Equus caballus ANTXR2 Anthrax toxin receptor

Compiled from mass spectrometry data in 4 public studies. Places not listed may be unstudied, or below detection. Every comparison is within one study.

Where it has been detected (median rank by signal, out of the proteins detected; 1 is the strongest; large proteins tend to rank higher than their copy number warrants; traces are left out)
• common digital extensor tendon  no. 1300 of 3800 (1 study)
• deep digital flexor tendon  no. 1500 of 3900 (1 study)
• superficial digital flexor tendon  no. 1600 of 4600 (1 study)
• right atrium  no. 2400 of 4800 (1 study)
• myofibroblasts  no. 2100 of 3200 (1 study)
• left atrium  no. 2700 of 4500 (1 study)
• left ventricle  no. 2700 of 4500 (1 study)
• right ventricle  no. 2900 of 4600 (1 study)

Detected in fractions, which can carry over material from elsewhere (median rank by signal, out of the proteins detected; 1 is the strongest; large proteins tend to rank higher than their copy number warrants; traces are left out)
• blood plasma, depleted of abundant proteins  no. 190 of 930 (1 study)